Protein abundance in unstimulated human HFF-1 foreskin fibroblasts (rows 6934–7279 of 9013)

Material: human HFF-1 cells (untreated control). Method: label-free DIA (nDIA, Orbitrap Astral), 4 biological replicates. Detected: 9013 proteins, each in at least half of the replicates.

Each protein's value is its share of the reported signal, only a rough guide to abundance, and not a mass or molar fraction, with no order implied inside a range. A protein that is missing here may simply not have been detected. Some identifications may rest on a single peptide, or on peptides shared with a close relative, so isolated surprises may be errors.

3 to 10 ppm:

| gene | protein name |
| --- | --- |
| ABCC10 | ATP-binding cassette sub-family C member 10 |
| ACP6 | Lysophosphatidic acid phosphatase type 6 |
| ACVR1 | Activin receptor type-1 |
| ACVR1B | Activin receptor type-1B |
| ADAM33 | Disintegrin and metalloproteinase domain-containing protein 33 |
| ADARB1 | Double-stranded RNA-specific editase 1 |
| AFF1 | AF4/FMR2 family member 1 |
| AGPAT5 | 1-acyl-sn-glycerol-3-phosphate acyltransferase epsilon |
| AGTPBP1 | Cytosolic carboxypeptidase 1 |
| ALDH1A3 | Retinaldehyde dehydrogenase 3 |
| ALDH5A1 | Succinate-semialdehyde dehydrogenase, mitochondrial |
| ALG10 | Dol-P-Glc:Glc(2)Man(9)GlcNAc(2)-PP-Dol alpha-1,2-glucosyltransferase |
| ALG14 | UDP-N-acetylglucosamine transferase subunit ALG14 |
| ALKBH4 | Alpha-ketoglutarate-dependent dioxygenase alkB homolog 4 |
| AMACR | Alpha-methylacyl-CoA racemase |
| AMOTL1 | Angiomotin-like protein 1 |
| ANGPTL4 | Angiopoietin-related protein 4 |
| ANKRD49 | Ankyrin repeat domain-containing protein 49 |
| APBA1 | Amyloid-beta A4 precursor protein-binding family A member 1 |
| APBA3 | Amyloid-beta A4 precursor protein-binding family A member 3 |
| APBB1IP | Amyloid beta A4 precursor protein-binding family B member 1-interacting protein |
| APBB2 | Amyloid beta precursor protein binding family B member 2 |
| APOL3 | Apolipoprotein L3 |
| ARHGAP26 | Rho GTPase-activating protein 26 |
| ARK2N | Protein ARK2N |
| ARL6 | ADP-ribosylation factor-like protein 6 |
| ARNT | Aryl hydrocarbon receptor nuclear translocator |
| ARVCF | Splicing regulator ARVCF |
| ATG2A | Autophagy-related protein 2 homolog A |
| AZI2 | 5-azacytidine-induced protein 2 |
| B3GNT9 | UDP-GlcNAc:betaGal beta-1,3-N-acetylglucosaminyltransferase 9 |
| BCL2L12 | Bcl-2-like protein 12 |
| BLOC1S6 | Biogenesis of lysosome-related organelles complex 1 subunit 6 |
| BLTP1 | Bridge-like lipid transfer protein family member 1 |
| BNIP3 | BCL2/adenovirus E1B 19 kDa protein-interacting protein 3 |
| BOLA1 | BolA-like protein 1 |
| BRD8 | Bromodomain-containing protein 8 |
| BRWD3 | Bromodomain and WD repeat-containing protein 3 |
| BTBD2 | BTB/POZ domain-containing protein 2 |
| BTN2A2 | Butyrophilin subfamily 2 member A2 |
| C18orf21 | UPF0711 protein C18orf21 |
| C18orf32 | UPF0729 protein C18orf32 |
| C19orf47 | Uncharacterized protein C19orf47 |
| C1orf174 | UPF0688 protein C1orf174 |
| C6orf132 | Uncharacterized protein C6orf132 |
| CABIN1 | Calcineurin-binding protein cabin-1 |
| CACTIN | Splicing factor Cactin |
| CASC3 | Protein CASC3 |
| CASP10 | Caspase-10 |
| CCBE1 | Collagen and calcium-binding EGF domain-containing protein 1 |
| CCDC186 | Coiled-coil domain-containing protein 186 |
| CCDC59 | Thyroid transcription factor 1-associated protein 26 |
| CD274 | Programmed cell death 1 ligand 1 |
| CDR2L | Cerebellar degeneration-related protein 2-like |
| CEP120 | Centrosomal protein of 120 kDa |
| CHKA | Choline kinase alpha |
| CHSY1 | Chondroitin sulfate synthase 1 |
| CLEC3B | Tetranectin |
| CLIC3 | Chloride intracellular channel protein 3 |
| CLK3 | Dual specificity protein kinase CLK3 |
| CMTM7 | CKLF-like MARVEL transmembrane domain-containing protein 7 |
| CNEP1R1 | Nuclear envelope phosphatase-regulatory subunit 1 |
| CNOT6L | CCR4-NOT transcription complex subunit 6-like |
| CNST | Consortin |
| COL11A1 | Collagen alpha-1(XI) chain |
| COL4A6 | Collagen alpha-6(IV) chain |
| COQ10B | Coenzyme Q-binding protein COQ10 homolog B, mitochondrial |
| CORO6 | Coronin-6 |
| CPTP | Ceramide-1-phosphate transfer protein |
| CSDC2 | Cold shock domain-containing protein C2 |
| CSGALNACT2 | Chondroitin sulfate N-acetylgalactosaminyltransferase 2 |
| CSNK1G1 | Casein kinase I isoform gamma-1 |
| CTF1 | Cardiotrophin-1 |
| CUEDC2 | CUE domain-containing protein 2 |
| CWC25 | Pre-mRNA-splicing factor CWC25 homolog |
| CXCL12 | Stromal cell-derived factor 1 |
| CYHR1 | Cysteine and histidine-rich protein 1 |
| DAAM2 | Disheveled-associated activator of morphogenesis 2 |
| DCAF5 | DDB1- and CUL4-associated factor 5 |
| DCBLD1 | Discoidin, CUB and LCCL domain-containing protein 1 |
| DCLK2 | Serine/threonine-protein kinase DCLK2 |
| DDR1 | Epithelial discoidin domain-containing receptor 1 |
| DDX28 | Probable ATP-dependent RNA helicase DDX28 |
| DHX34 | Probable ATP-dependent RNA helicase DHX34 |
| DHX35 | Probable ATP-dependent RNA helicase DHX35 |
| DLC1 | Rho GTPase-activating protein 7 |
| DNAJC25 | DnaJ homolog subfamily C member 25 |
| DPF3 | Zinc finger protein DPF3 |
| DSE | Dermatan-sulfate epimerase |
| DSEL | Dermatan-sulfate epimerase-like protein |
| DTNA | Dystrobrevin alpha |
| DYNC2I2 | Cytoplasmic dynein 2 intermediate chain 2 |
| DYNLT2B | Dynein light chain Tctex-type protein 2B |
| EAPP | E2F-associated phosphoprotein |
| ECD | Protein ecdysoneless homolog |
| EFEMP1 | EGF-containing fibulin-like extracellular matrix protein 1 |
| EFNB1 | Ephrin-B1 |
| EFNB2 | Ephrin-B2 |
| EIF4EBP2 | Eukaryotic translation initiation factor 4E-binding protein 2 |
| ENPP4 | Bis(5'-adenosyl)-triphosphatase ENPP4 |
| ENTPD1 | Ectonucleoside triphosphate diphosphohydrolase 1 |
| ENTPD4 | Ectonucleoside triphosphate diphosphohydrolase 4 |
| ENTR1 | Endosome-associated-trafficking regulator 1 |
| EPHX2 | Bifunctional epoxide hydrolase 2 |
| ESF1 | ESF1 homolog |
| ETFRF1 | Electron transfer flavoprotein regulatory factor 1 |
| F10 | Coagulation factor X |
| FAR2 | Fatty acyl-CoA reductase 2 |
| FBXL20 | F-box/LRR-repeat protein 20 |
| FBXW8 | F-box/WD repeat-containing protein 8 |
| FEM1B | Protein fem-1 homolog B |
| FGD1 | FYVE, RhoGEF and PH domain-containing protein 1 |
| FGF1 | Fibroblast growth factor 1 |
| FGFR1 | Fibroblast growth factor receptor 1 |
| FGGY | FGGY carbohydrate kinase domain-containing protein |
| FIZ1 | Flt3-interacting zinc finger protein 1 |
| FLRT2 | Leucine-rich repeat transmembrane protein FLRT2 |
| FOXP4 | Forkhead box protein P4 |
| GAB1 | GRB2-associated-binding protein 1 |
| GABPB1 | GA-binding protein subunit beta-1 |
| GALNT12 | Polypeptide N-acetylgalactosaminyltransferase 12 |
| GATC | Glutamyl-tRNA(Gln) amidotransferase subunit C, mitochondrial |
| GEMIN7 | Gem-associated protein 7 |
| GFER | FAD-linked sulfhydryl oxidase ALR |
| GPAM | Glycerol-3-phosphate acyltransferase 1, mitochondrial |
| GPATCH11 | G patch domain-containing protein 11 |
| GPRIN1 | G protein-regulated inducer of neurite outgrowth 1 |
| GRAMD4 | GRAM domain-containing protein 4 |
| GTPBP8 | GTP-binding protein 8 |
| H3C15 | Histone H3.2 |
| HACD4 | Very-long-chain (3R)-3-hydroxyacyl-CoA dehydratase 4 |
| HAL | Histidine ammonia-lyase |
| HDAC4 | Histone deacetylase 4 |
| HGF | Hepatocyte growth factor |
| HMCES | Abasic site processing protein HMCES |
| HMGN4 | High mobility group nucleosome-binding domain-containing protein 4 |
| IFNGR1 | Interferon gamma receptor 1 |
| IFT122 | Intraflagellar transport protein 122 homolog |
| IFT56 | Intraflagellar transport protein 56 |
| IKBKE | Inhibitor of nuclear factor kappa-B kinase subunit epsilon |
| INO80 | Chromatin-remodeling ATPase INO80 |
| IPMK | Inositol polyphosphate multikinase |
| JOSD1 | Josephin-1 |
| KAT8 | Histone acetyltransferase KAT8 |
| KATNB1 | Katanin p80 WD40 repeat-containing subunit B1 |
| KBTBD2 | Kelch repeat and BTB domain-containing protein 2 |
| KDM5D | Lysine-specific demethylase 5D |
| KDM6A | Lysine-specific demethylase 6A |
| KIAA0825 | Uncharacterized protein KIAA0825 |
| KIAA1671 | Uncharacterized protein KIAA1671 |
| KIF14 | Kinesin-like protein KIF14 |
| KIF21A | Kinesin-like protein KIF21A |
| KLHDC2 | Kelch domain-containing protein 2 |
| KLHL18 | Kelch-like protein 18 |
| KLHL36 | Kelch-like protein 36 |
| KMT2B | Histone-lysine N-methyltransferase 2B |
| L1RE1 | LINE-1 retrotransposable element ORF1 protein |
| L3MBTL3 | Lethal(3)malignant brain tumor-like protein 3 |
| LACC1 | Purine nucleoside phosphorylase LACC1 |
| LENG1 | Leukocyte receptor cluster member 1 |
| LIN54 | Protein lin-54 homolog |
| LMBRD1 | Lysosomal cobalamin transport escort protein LMBD1 |
| LYSMD3 | LysM and putative peptidoglycan-binding domain-containing protein 3 |
| LYST | Lysosomal-trafficking regulator |
| LZTS2 | Leucine zipper putative tumor suppressor 2 |
| MACIR | Macrophage immunometabolism regulator |
| MACROD1 | ADP-ribose glycohydrolase MACROD1 |
| MAGI3 | Membrane-associated guanylate kinase, WW and PDZ domain-containing protein 3 |
| MAN1C1 | Mannosyl-oligosaccharide 1,2-alpha-mannosidase IC |
| MAP3K3 | Mitogen-activated protein kinase kinase kinase 3 |
| MAP3K5 | Mitogen-activated protein kinase kinase kinase 5 |
| MAPDA | N6-Methyl-AMP deaminase |
| MARCHF6 | E3 ubiquitin-protein ligase MARCHF6 |
| MARF1 | Meiosis regulator and mRNA stability factor 1 |
| MBTPS1 | Membrane-bound transcription factor site-1 protease |
| MED21 | Mediator of RNA polymerase II transcription subunit 21 |
| MED26 | Mediator of RNA polymerase II transcription subunit 26 |
| MED27 | Mediator of RNA polymerase II transcription subunit 27 |
| MED8 | Mediator of RNA polymerase II transcription subunit 8 |
| MEGF6 | Multiple epidermal growth factor-like domains protein 6 |
| MEIS2 | Homeobox protein Meis2 |
| METTL2A | tRNA N(3)-cytidine methyltransferase METTL2A |
| MFSD11 | UNC93-like protein MFSD11 |
| MIB2 | E3 ubiquitin-protein ligase MIB2 |
| MINDY2 | Ubiquitin carboxyl-terminal hydrolase MINDY-2 |
| MMACHC | Cyanocobalamin reductase / alkylcobalamin dealkylase |
| MPPE1 | Metallophosphoesterase 1 |
| MRM1 | rRNA methyltransferase 1, mitochondrial |
| MTERF4 | Transcription termination factor 4, mitochondrial |
| MTG2 | Mitochondrial ribosome-associated GTPase 2 |
| MTMR3 | Phosphatidylinositol-3,5-bisphosphate 3-phosphatase MTMR3 |
| MTNAP1 | Mitochondrial nucleoid-associated protein 1 |
| MTRF1 | Peptide chain release factor 1, mitochondrial |
| MUC1 | Mucin-1 |
| MYBPC3 | Myosin-binding protein C, cardiac-type |
| NAB1 | NGFI-A-binding protein 1 |
| NBDY | Negative regulator of P-body association |
| NCOA2 | Nuclear receptor coactivator 2 |
| NCOA3 | Nuclear receptor coactivator 3 |
| NDOR1 | NADPH-dependent diflavin oxidoreductase 1 |
| NEDD9 | Enhancer of filamentation 1 |
| NFAT5 | Nuclear factor of activated T-cells 5 |
| NFKBIE | NF-kappa-B inhibitor epsilon |
| NHEJ1 | Non-homologous end-joining factor 1 |
| NHLRC3 | NHL repeat-containing protein 3 |
| NID1 | Nidogen-1 |
| NOL8 | Nucleolar protein 8 |
| NPHP3 | Nephrocystin-3 |
| NR1H2 | Oxysterols receptor LXR-beta |
| NUAK1 | NUAK family SNF1-like kinase 1 |
| NUP210 | Nuclear pore membrane glycoprotein 210 |
| OMA1 | Metalloendopeptidase OMA1, mitochondrial |
| OMD | Osteomodulin |
| OPCML | Opioid-binding protein/cell adhesion molecule |
| ORMDL3 | ORM1-like protein 3 |
| OSR2 | Protein odd-skipped-related 2 |
| PABIR1 | PPP2R1A-PPP2R2A-interacting phosphatase regulator 1 |
| PARP16 | Protein mono-ADP-ribosyltransferase PARP16 |
| PCGF1 | Polycomb group RING finger protein 1 |
| PCSK5 | Proprotein convertase subtilisin/kexin type 5 |
| PDK2 | [Pyruvate dehydrogenase (acetyl-transferring)] kinase isozyme 2, mitochondrial |
| PEX6 | Peroxisomal ATPase PEX6 |
| PHF21A | PHD finger protein 21A |
| PIBF1 | Progesterone-induced-blocking factor 1 |
| PIK3IP1 | Phosphoinositide-3-kinase-interacting protein 1 |
| PIP4P1 | Type 1 phosphatidylinositol 4,5-bisphosphate 4-phosphatase |
| PLA2R1 | Secretory phospholipase A2 receptor |
| PLEKHG3 | Pleckstrin homology domain-containing family G member 3 |
| PLSCR4 | Phospholipid scramblase 4 |
| PLTP | Phospholipid transfer protein |
| PMF1 | Polyamine-modulated factor 1 |
| PMS2 | Mismatch repair endonuclease PMS2 |
| POLG | DNA polymerase subunit gamma-1 |
| POMT1 | Protein O-mannosyl-transferase 1 |
| POP7 | Ribonuclease P protein subunit p20 |
| POSTN | Periostin |
| POT1 | Protection of telomeres protein 1 |
| POTEI | POTE ankyrin domain family member I |
| PPT2 | Lysosomal thioesterase PPT2 |
| PRC1 | Protein regulator of cytokinesis 1 |
| PRKG2 | cGMP-dependent protein kinase 2 |
| PRMT2 | Protein arginine N-methyltransferase 2 |
| PRPF18 | Pre-mRNA-splicing factor 18 |
| PRUNE2 | Protein prune homolog 2 |
| PXDC1 | PX domain-containing protein 1 |
| R3HCC1L | Coiled-coil domain-containing protein R3HCC1L |
| R3HDM1 | R3H domain-containing protein 1 |
| RAC2 | Ras-related C3 botulinum toxin substrate 2 |
| RAD17 | Cell cycle checkpoint protein RAD17 |
| RCBTB2 | RCC1 and BTB domain-containing protein 2 |
| RECQL5 | ATP-dependent DNA helicase Q5 |
| REEP6 | Receptor expression-enhancing protein 6 |
| RGL2 | Ral guanine nucleotide dissociation stimulator-like 2 |
| RGMB | Repulsive guidance molecule B |
| RGS12 | Regulator of G-protein signaling 12 |
| RGS19 | Regulator of G-protein signaling 19 |
| RIT1 | GTP-binding protein Rit1 |
| RNASEH1 | Ribonuclease H1 |
| RNGTT | mRNA-capping enzyme |
| RPS6KC1 | Ribosomal protein S6 kinase delta-1 |
| S100A3 | Protein S100-A3 |
| SDHC | Succinate dehydrogenase cytochrome b560 subunit, mitochondrial |
| SDK1 | Protein sidekick-1 |
| SECTM1 | Secreted and transmembrane protein 1 |
| SEMA3B | Semaphorin-3B |
| SEMA4B | Semaphorin-4B |
| SEMA7A | Semaphorin-7A |
| SERINC5 | Serine incorporator 5 |
| SESTD1 | SEC14 domain and spectrin repeat-containing protein 1 |
| SGF29 | SAGA-associated factor 29 |
| SGIP1 | SH3-containing GRB2-like protein 3-interacting protein 1 |
| SH3BGRL2 | SH3 domain-binding glutamic acid-rich-like protein 2 |
| SLC14A1 | Urea transporter 1 |
| SLC25A52 | Mitochondrial nicotinamide adenine dinucleotide transporter SLC25A52 |
| SLC26A2 | Sulfate transporter |
| SLC30A6 | Zinc transporter 6 |
| SLC35G2 | Solute carrier family 35 member G2 |
| SMG7 | Nonsense-mediated mRNA decay factor SMG7 |
| SNCAIP | Synphilin-1 |
| SNX16 | Sorting nexin-16 |
| SNX19 | Sorting nexin-19 |
| SNX24 | Sorting nexin-24 |
| SPDL1 | Protein Spindly |
| SPRED1 | Sprouty-related, EVH1 domain-containing protein 1 |
| SPRYD3 | SPRY domain-containing protein 3 |
| ST3GAL1 | CMP-N-acetylneuraminate-beta-galactosamide-alpha-2,3-sialyltransferase 1 |
| ST3GAL4 | CMP-N-acetylneuraminate-beta-galactosamide-alpha-2,3-sialyltransferase 4 |
| ST7L | Suppressor of tumorigenicity 7 protein-like |
| STARD10 | START domain-containing protein 10 |
| SYT11 | Synaptotagmin-11 |
| SYTL4 | Synaptotagmin-like protein 4 |
| TADA1 | Transcriptional adapter 1 |
| TADA3 | Transcriptional adapter 3 |
| TAPT1 | Transmembrane anterior posterior transformation protein 1 homolog |
| TBC1D25 | TBC1 domain family member 25 |
| TBC1D7 | TBC1 domain family member 7 |
| TDRP | Testis development-related protein |
| TENM4 | Teneurin-4 |
| TGFBR2 | TGF-beta receptor type-2 |
| TIMM10B | Mitochondrial import inner membrane translocase subunit Tim10 B |
| TLR3 | Toll-like receptor 3 |
| TMEM129 | E3 ubiquitin-protein ligase TM129 |
| TMEM132A | Transmembrane protein 132A |
| TMEM164 | Transmembrane protein 164 |
| TMEM17 | Transmembrane protein 17 |
| TMEM175 | Endosomal/lysosomal proton channel TMEM175 |
| TMUB2 | Transmembrane and ubiquitin-like domain-containing protein 2 |
| TNIK | TRAF2 and NCK-interacting protein kinase |
| TOMM40L | Mitochondrial import receptor subunit TOM40B |
| TOR2A | Torsin-2A |
| TPRN | Taperin |
| TPX2 | Targeting protein for Xklp2 |
| TRAF3 | TNF receptor-associated factor 3 |
| TRAPPC6A | Trafficking protein particle complex subunit 6A |
| TRERF1 | Transcriptional-regulating factor 1 |
| TSEN2 | tRNA-splicing endonuclease subunit Sen2 |
| TTC39B | Tetratricopeptide repeat protein 39B |
| TUFT1 | Tuftelin |
| TVP23B | Golgi apparatus membrane protein TVP23 homolog B |
| TWIST2 | Twist-related protein 2 |
| TXNDC11 | Thioredoxin domain-containing protein 11 |
| UBE3B | Ubiquitin-protein ligase E3B |
| ULK1 | Serine/threonine-protein kinase ULK1 |
| ULK2 | Serine/threonine-protein kinase ULK2 |
| ULK3 | Serine/threonine-protein kinase ULK3 |
| UNC119 | Protein unc-119 homolog A |
| USP33 | Ubiquitin carboxyl-terminal hydrolase 33 |
| USP53 | Ubiquitin carboxyl-terminal hydrolase 53 |
| VARS2 | Valine--tRNA ligase, mitochondrial |
| VEZT | Vezatin |
| VPS13B | Intermembrane lipid transfer protein VPS13B |
| WBP4 | WW domain-binding protein 4 |
| WWP2 | NEDD4-like E3 ubiquitin-protein ligase WWP2 |
| XYLB | Xylulose kinase |
| YAE1 | Protein YAE1 homolog |
| YAF2 | YY1-associated factor 2 |
| ZBED6 | Zinc finger BED domain-containing protein 6 |
| ZBTB38 | Zinc finger and BTB domain-containing protein 38 |
| ZBTB7A | Zinc finger and BTB domain-containing protein 7A |
| ZFAND6 | AN1-type zinc finger protein 6 |
| ZFC3H1 | Zinc finger C3H1 domain-containing protein |
| ZMYM2 | Zinc finger MYM-type protein 2 |
| ZNF574 | Zinc finger protein 574 |
| ZNF608 | Zinc finger protein 608 |
| ZNF629 | Zinc finger protein 629 |
| ZNF813 | Zinc finger protein 813 |